Staphylococcus aureus prfB (Peptide chain release factor 2)

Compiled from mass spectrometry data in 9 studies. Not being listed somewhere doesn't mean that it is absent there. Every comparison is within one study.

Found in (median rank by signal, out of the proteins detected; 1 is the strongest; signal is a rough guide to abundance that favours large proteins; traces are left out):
• cultured cells	#700 of 1400 (8 studies, middle half 590 to 880)

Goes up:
• Staphylococcus aureus Newman cells recovered from titanium discs after 24 h | nanopillar surface NW-850-5 vs smooth titanium control surface | 1.8x (n=3)

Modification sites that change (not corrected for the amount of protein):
• S130 phosphorylation (Q2G052): Staphylococcus aureus NCTC 8325 cells | acidic pH 5.5 vs pH 7.4, wild type | 5.2x lower (n=4)
• T186 and/or S190 phosphorylation (Q2G052): Staphylococcus aureus NCTC 8325 cells | acidic pH 5.5 vs pH 7.4, wild type | 3x lower (n=4)